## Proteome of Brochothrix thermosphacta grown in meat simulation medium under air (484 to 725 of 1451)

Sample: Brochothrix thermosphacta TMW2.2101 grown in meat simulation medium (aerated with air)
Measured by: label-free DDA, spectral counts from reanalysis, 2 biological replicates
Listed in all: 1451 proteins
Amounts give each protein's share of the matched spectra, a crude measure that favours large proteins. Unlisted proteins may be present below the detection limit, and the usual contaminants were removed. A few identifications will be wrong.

| rank | symbol | protein name | abundance (ppm) |
| --- | --- | --- | --- |
| 484 | BTBSAS_10223 | Putative hemin transport system permease protein HrtB | 610 |
| 485 | CNY62_08550 | Class A sortase | 610 |
| 486 | opuAC | Glycine/betaine ABC transporter | 610 |
| 487 | ydgI | Nitroreductase family protein | 610 |
| 488 | BTBSAS_10189 | Putative RNA methyltransferase (YfjO) | 610 |
| 489 | BTBSAS_110049 | Uncharacterized protein | 610 |
| 490 | CNY62_07920 | Copper-exporting P-type ATPase | 610 |
| 491 | oxaAA | Membrane protein insertase YidC | 610 |
| 492 | glcK | Glucokinase | 610 |
| 493 | prmA | Ribosomal protein L11 methyltransferase | 610 |
| 494 | pdxK | pyridoxal kinase | 610 |
| 495 | folE | GTP cyclohydrolase 1 | 610 |
| 496 | A0A1D2K9R5 | Glutathione peroxidase | 610 |
| 497 | CNY62_09260 | Cysteine desulfurase | 610 |
| 498 | xpt | Xanthine phosphoribosyltransferase | 610 |
| 499 | rplI | Large ribosomal subunit protein bL9 | 610 |
| 500 | rdgB | dITP/XTP pyrophosphatase | 610 |
| 501 | BTBSAS_50117 | DUF1456 domain-containing protein | 610 |
| 502 | BTBSAS_20202 | D-3-phosphoglycerate dehydrogenase | 610 |
| 503 | rpoN | RNA polymerase sigma-54 factor | 610 |
| 504 | scrR | Sucrose operon repressor ScrR, LacI family | 610 |
| 505 | aroX | 3-deoxy-D-arabino-heptulosonate 7-phosphate synthase chorismate mutase-isozyme 3 | 610 |
| 506 | murAB | UDP-N-acetylglucosamine 1-carboxyvinyltransferase | 610 |
| 507 | tsaD | tRNA N6-adenosine threonylcarbamoyltransferase | 610 |
| 508 | CNY62_02955 | Deoxyribodipyrimidine photo-lyase | 610 |
| 509 | CNY62_03675 | Bifunctional glyoxylate/hydroxypyruvate reductase B | 610 |
| 510 | iolD | 3D-(3,5/4)-trihydroxycyclohexane-1,2-dione acylhydrolase (Decyclizing) | 610 |
| 511 | minC | Probable septum site-determining protein MinC | 580 |
| 512 | exp | ABC transporter ATP-binding protein | 580 |
| 513 | mgfK | Gluconeogenesis factor | 580 |
| 514 | CNY62_00460 | Gfo/Idh/MocA family oxidoreductase | 580 |
| 515 | yqjM | NADH:flavin oxidoreductase/NADH oxidase | 580 |
| 516 | rlmI | Class I SAM-dependent rRNA methyltransferase | 580 |
| 517 | BTBSAS_180021 | Histidine phosphatase family protein | 580 |
| 518 | dnaG | DNA primase | 580 |
| 519 | CNY62_07715 | Cobalt ABC transporter ATP-binding protein | 580 |
| 520 | aroC | Chorismate synthase | 580 |
| 521 | BTBSAS_40124 | DUF2187 domain-containing protein | 580 |
| 522 | BTBSAS_90061 | Thioredoxin-like fold domain-containing protein | 580 |
| 523 | mvaS | Hydroxymethylglutaryl-CoA synthase | 580 |
| 524 | CNY62_04775 | 6-phospho-beta-glucosidase | 580 |
| 525 | CNY62_04110 | phosphoglycerate mutase (2,3-diphosphoglycerate-dependent) | 580 |
| 526 | CNY62_08840 | Primosomal protein DnaI | 580 |
| 527 | CNY62_01210 | Amidohydrolase | 580 |
| 528 | udk | Uridine kinase | 580 |
| 529 | CNY62_01070 | oligo-1,6-glucosidase | 580 |
| 530 | purL | Phosphoribosylformylglycinamidine synthase subunit PurL | 580 |
| 531 | tpx | Thiol peroxidase | 580 |
| 532 | fabZ | 3-hydroxyacyl-[acyl-carrier-protein] dehydratase FabZ | 580 |
| 533 | radA | DNA repair protein RadA | 580 |
| 534 | recN | DNA repair protein RecN | 580 |
| 535 | CNY62_05840 | LytR family transcriptional regulator | 580 |
| 536 | folD | Bifunctional protein FolD | 580 |
| 537 | hflX | GTPase HflX | 580 |
| 538 | budA | Alpha-acetolactate decarboxylase | 580 |
| 539 | menE | 2-succinylbenzoate--CoA ligase | 580 |
| 540 | engB | Probable GTP-binding protein EngB | 560 |
| 541 | trmG | Probable tRNA sulfurtransferase | 560 |
| 542 | CNY62_12065 | Hydroxyacid dehydrogenase | 550 |
| 543 | rplR | Large ribosomal subunit protein uL18 | 550 |
| 544 | CNY62_00435 | beta-N-acetylhexosaminidase | 550 |
| 545 | BTBSAS_10193 | CBS domain-containing protein | 550 |
| 546 | CNY62_11780 | 16S rRNA (cytosine(967)-C(5))-methyltransferase | 550 |
| 547 | dptG | DNA phosphorothioation-dependent restriction protein DptG | 550 |
| 548 | BTBSAS_40125 | Putative oxidoreductase, NAD-binding domain protein | 550 |
| 549 | BTBSAS_40133 | Cof-type HAD-IIB family hydrolase | 550 |
| 550 | ysnB | Phosphoesterase | 550 |
| 551 | lpdA | Dihydrolipoyl dehydrogenase | 550 |
| 552 | CNY62_03280 | Nitroreductase domain-containing protein | 550 |
| 553 | BTBSAS_210012 | Putative hemin transport system permease protein HrtB | 550 |
| 554 | nusB | Transcription antitermination protein NusB | 550 |
| 555 | recG | ATP-dependent DNA helicase RecG | 550 |
| 556 | CNY62_02465 | Phage major capsid protein | 550 |
| 557 | CNY62_10000 | DNA-binding response regulator | 550 |
| 558 | CNY62_00420 | ABC transporter ATP-binding protein | 550 |
| 559 | cdnD | Cyclic-di-AMP phosphodiesterase | 550 |
| 560 | gcvPA | Probable glycine dehydrogenase (decarboxylating) subunit 1 | 550 |
| 561 | BTBSAS_10224 | ABC transporter ATP-binding protein | 550 |
| 562 | CNY62_01025 | RNase adapter RapZ | 550 |
| 563 | noc | DNA-binding protein Spo0J-like | 550 |
| 564 | yhfE | Putative aminopeptidase | 550 |
| 565 | CNY62_12745 | Linear amide C-N hydrolase | 550 |
| 566 | fni | Isopentenyl-diphosphate delta-isomerase | 550 |
| 567 | CNY62_09750 | histidine kinase | 550 |
| 568 | CNY62_10780 | Ribonucleoside-diphosphate reductase subunit beta | 530 |
| 569 | proA | Gamma-glutamyl phosphate reductase | 530 |
| 570 | truB | tRNA pseudouridine synthase B | 530 |
| 571 | rpsO | Small ribosomal subunit protein uS15 | 530 |
| 572 | rsfS | Ribosomal silencing factor RsfS | 530 |
| 573 | CNY62_08835 | Uncharacterized protein | 530 |
| 574 | holB | DNA polymerase III clamp loader delta' subunit | 530 |
| 575 | CNY62_08355 | TIGR01457 family HAD-type hydrolase | 530 |
| 576 | BTBSAS_20054 | MurR/RpiR family transcriptional regulator | 530 |
| 577 | CNY62_03800 | Uncharacterized protein | 530 |
| 578 | CNY62_01200 | Peroxiredoxin | 530 |
| 579 | thrC | Threonine synthase | 530 |
| 580 | CNY62_00800 | 3-keto-disaccharide hydrolase domain-containing protein | 530 |
| 581 | folP | Dihydropteroate synthase | 530 |
| 582 | rsmG | Ribosomal RNA small subunit methyltransferase G | 530 |
| 583 | CNY62_10305 | Enoyl-[acyl-carrier-protein] reductase FabL | 530 |
| 584 | BTBSAS_10172 | Uncharacterized protein | 530 |
| 585 | CNY62_03100 | Acetyltransferase | 530 |
| 586 | liaR | DNA-binding response regulator | 530 |
| 587 | CNY62_06120 | TatD family deoxyribonuclease | 530 |
| 588 | CNY62_01530 | DNA topoisomerase | 530 |
| 589 | BTBSAS_150067 | Penicillin-binding transpeptidase domain-containing protein | 530 |
| 590 | yhcH | ABC transporter ATP-binding protein | 530 |
| 591 | nfo | Probable endonuclease 4 | 530 |
| 592 | deoR | RNA polymerase subunit sigma-70 | 500 |
| 593 | CNY62_07885 | Phosphoserine phosphatase | 500 |
| 594 | BTBSAS_100005 | UPF0291 protein BTBSAS_100005 | 500 |
| 595 | atpF | ATP synthase subunit b | 500 |
| 596 | rpmJ | Large ribosomal subunit protein bL36 | 500 |
| 597 | BTBSAS_10323 | Pullulanase | 500 |
| 598 | CNY62_00345 | Exonuclease domain-containing protein | 500 |
| 599 | BTBSAS_40101 | L,D-TPase catalytic domain-containing protein | 500 |
| 600 | CNY62_12600 | Putative endonuclease Z1 domain-containing protein | 500 |
| 601 | gltC | LysR family transcriptional regulator | 500 |
| 602 | murF | UDP-N-acetylmuramoyl-tripeptide--D-alanyl-D-alanine ligase | 500 |
| 603 | BTBSAS_30107 | Pyridoxal phosphate homeostasis protein | 500 |
| 604 | glyQ | Glycine--tRNA ligase alpha subunit | 500 |
| 605 | BTBSAS_260014 | Bacteriocin immunity protein | 500 |
| 606 | atpC | ATP synthase epsilon chain | 500 |
| 607 | mvd | diphosphomevalonate decarboxylase | 500 |
| 608 | BTBSAS_50035 | Putative hydrolase, walJ | 500 |
| 609 | CNY62_05780 | DUF2785 domain-containing protein | 500 |
| 610 | yqeK | bis(5'-nucleosyl)-tetraphosphatase (symmetrical) | 500 |
| 611 | gpsA | Glycerol-3-phosphate dehydrogenase | 500 |
| 612 | CNY62_08035 | Glycoside hydrolase family 1 protein | 500 |
| 613 | CNY62_08935 | Aminotransferase | 500 |
| 614 | A0A1D2JX91 | UPF0297 protein CNY62_10010 | 500 |
| 615 | CNY62_12635 | Isoprenyl transferase | 500 |
| 616 | yhdP | Putative magnesium efflux pump | 500 |
| 617 | A0A1D2KRY8 | ABC transporter ATP-binding protein | 500 |
| 618 | dapG | Aspartokinase | 500 |
| 619 | prfB | Peptide chain release factor 2 | 500 |
| 620 | CNY62_07310 | Uncharacterized protein | 500 |
| 621 | BTBSAS_40018 | ABC transporter ATP-binding protein | 500 |
| 622 | iolH | Putative sugar-phosphate epimerase/isomerase | 500 |
| 623 | BTBSAS_10020 | MapZ extracellular domain-containing protein | 500 |
| 624 | purK | N5-carboxyaminoimidazole ribonucleotide synthase | 500 |
| 625 | trmL | Putative tRNA (cytidine(34)-2'-O)-methyltransferase | 500 |
| 626 | BTBSAS_10144 | Carbonic anhydrase | 470 |
| 627 | rsmE | Ribosomal RNA small subunit methyltransferase E | 470 |
| 628 | BTBSAS_30036 | Uncharacterized protein | 470 |
| 629 | parB | Chromosome partitioning protein ParB | 470 |
| 630 | CNY62_07520 | cysteine-S-conjugate beta-lyase | 470 |
| 631 | rsmD | 16S rRNA (Guanine(966)-N(2))-methyltransferase RsmD | 470 |
| 632 | qoxA | Quinol oxidase subunit 2 | 470 |
| 633 | BTBSAS_60010 | Putative RNA degradation protein | 470 |
| 634 | BTBSAS_140024 | DegV family protein | 470 |
| 635 | ndk | Nucleoside diphosphate kinase | 470 |
| 636 | uvrC | UvrABC system protein C | 470 |
| 637 | nadE | NH(3)-dependent NAD(+) synthetase | 470 |
| 638 | purR | Pur operon repressor | 470 |
| 639 | BTBSAS_280001 | Putative transcriptional regulator (MarR family) | 470 |
| 640 | CNY62_07460 | Ferredoxin--NADP reductase | 470 |
| 641 | ansA | asparaginase | 470 |
| 642 | CNY62_00025 | Helix-turn-helix domain-containing protein | 470 |
| 643 | accD | Acetyl-coenzyme A carboxylase carboxyl transferase subunit beta | 470 |
| 644 | rnz | Ribonuclease Z | 470 |
| 645 | rpsS | Small ribosomal subunit protein uS19 | 470 |
| 646 | oppC | ABC transporter permease | 470 |
| 647 | BTBSAS_20171 | Probable transcriptional regulatory protein BTBSAS_20171 | 470 |
| 648 | CNY62_04810 | PTS beta-glucoside transporter subunit EIIBCA | 470 |
| 649 | proB | Glutamate 5-kinase | 470 |
| 650 | mvk | Mevalonate kinase | 470 |
| 651 | ohaC | Beta-hydroxyacid dehydrogenase (Acts on 3-hydroxypropionate with NADP) | 470 |
| 652 | nagA | N-acetylglucosamine-6-phosphate deacetylase | 470 |
| 653 | BTBSAS_110055 | Putative tetratricopeptide repeat family protein (YrrB) | 440 |
| 654 | BTBSAS_40129 | Copper ABC transporter permease | 440 |
| 655 | CNY62_11355 | GTP-binding protein | 440 |
| 656 | BTBSAS_10159 | Alpha/beta hydrolase | 440 |
| 657 | CNY62_03445 | GNAT family N-acetyltransferase | 440 |
| 658 | yhaM | 3'-5' exoribonuclease YhaM | 440 |
| 659 | CNY62_08175 | Nitric oxide synthase oxygenase | 440 |
| 660 | ruvB | Holliday junction branch migration complex subunit RuvB | 440 |
| 661 | yerH | Putative lipoprotein | 440 |
| 662 | icd | Isocitrate dehydrogenase | 440 |
| 663 | CNY62_09515 | N-acetyltransferase | 440 |
| 664 | CNY62_03345 | Penicillin-binding protein | 440 |
| 665 | recR | Recombination protein RecR | 440 |
| 666 | CNY62_06760 | Amidohydrolase | 440 |
| 667 | ssbA | Single-stranded DNA-binding protein | 440 |
| 668 | dapF | Diaminopimelate epimerase | 440 |
| 669 | CNY62_07780 | Class I SAM-dependent methyltransferase | 440 |
| 670 | rpe | Ribulose-phosphate 3-epimerase | 440 |
| 671 | CNY62_08335 | Protein-tyrosine-phosphatase | 440 |
| 672 | CNY62_10590 | FAD-dependent oxidoreductase | 440 |
| 673 | BTBSAS_10190 | GNAT family N-acetyltransferase | 440 |
| 674 | CNY62_07145 | Hydrolase | 440 |
| 675 | trmNF | tRNA1(Val) (Adenine(37)-N6)-methyltransferase | 440 |
| 676 | ybxB | Ribosomal RNA methyltransferase | 440 |
| 677 | xth | Apurinic/apyrimidinic endonuclease | 440 |
| 678 | bmrC | Efflux ABC transporter (ATP-binding protein) | 440 |
| 679 | BTBSAS_260007 | Putative nucleotide- or NAD- binding protein (Epimerase family protein YfhF) | 440 |
| 680 | CNY62_02315 | UPF0637 protein CNY62_02315 | 440 |
| 681 | BTBSAS_60087 | HD domain-containing protein | 440 |
| 682 | CNY62_04275 | NLPA lipoprotein | 440 |
| 683 | cydA | Cytochrome bb' ubiquinol oxidase (Subunit I) | 440 |
| 684 | BTBSAS_80006 | Putative transcriptional regulator, AsnC/Lrp family | 440 |
| 685 | recD2 | ATP-dependent RecD2 DNA helicase | 440 |
| 686 | CNY62_05570 | Aminotransferase | 420 |
| 687 | CNY62_09835 | Heptaprenyl diphosphate synthase | 420 |
| 688 | CNY62_08615 | Alpha/beta hydrolase | 420 |
| 689 | lctE | L-lactate dehydrogenase | 420 |
| 690 | ald | Alanine dehydrogenase | 420 |
| 691 | znuC | Zn(II) transporter (ATP-binding protein) | 420 |
| 692 | ripX | Tyrosine recombinase XerD | 420 |
| 693 | CNY62_05560 | Protein kinase domain-containing protein | 420 |
| 694 | CNY62_09460 | Zinc-type alcohol dehydrogenase-like protein | 420 |
| 695 | BTBSAS_300013 | Hydrolase | 420 |
| 696 | rimM | Ribosome maturation factor RimM | 420 |
| 697 | plsX | Phosphate acyltransferase | 420 |
| 698 | yqxC | Putative 2'-O-ribose RNA methyltransferase | 420 |
| 699 | CNY62_03945 | Peptidase M20 | 420 |
| 700 | BTBSAS_140013 | Glutaredoxin | 420 |
| 701 | glsA | Glutaminase | 420 |
| 702 | BTBSAS_40023 | Uncharacterized protein | 420 |
| 703 | CNY62_09865 | Prephenate dehydrogenase | 420 |
| 704 | gpsB | Cell division protein | 420 |
| 705 | mtnE | Aspartate aminotransferase | 420 |
| 706 | mscT | Mechanosensitive ion channel family protein | 420 |
| 707 | mnmE | tRNA modification GTPase MnmE | 420 |
| 708 | tmk | Thymidylate kinase | 420 |
| 709 | dut | dUTP diphosphatase | 420 |
| 710 | fmt | Methionyl-tRNA formyltransferase | 420 |
| 711 | scpB | Segregation and condensation protein B | 420 |
| 712 | ribZC | 5-amino-6-ribitylamino-2,4(1H, 3H)-pyrimidinedione 5'-phosphate phosphatase (Promiscuous) | 420 |
| 713 | aroB | 3-dehydroquinate synthase | 420 |
| 714 | BTBSAS_70123 | Uncharacterized protein | 420 |
| 715 | metE | 5-methyltetrahydropteroyltriglutamate--homocysteine methyltransferase | 420 |
| 716 | ppnKA | NAD kinase | 420 |
| 717 | znuA | Zn(II)-binding lipoprotein | 420 |
| 718 | cca | CCA-adding enzyme | 420 |
| 719 | ywfO | HD domain-containing protein | 420 |
| 720 | CNY62_01290 | Dihydrofolate synthase/folylpolyglutamate synthase | 420 |
| 721 | ppdK | Pyruvate, phosphate dikinase | 420 |
| 722 | BTBSAS_160019 | Polyisoprenoid-binding protein | 410 |
| 723 | hemN | Heme chaperone HemW | 390 |
| 724 | BTBSAS_10123 | HTH cro/C1-type domain-containing protein | 390 |
| 725 | trmK | tRNA (Adenine(22)-N(1))-methyltransferase | 390 |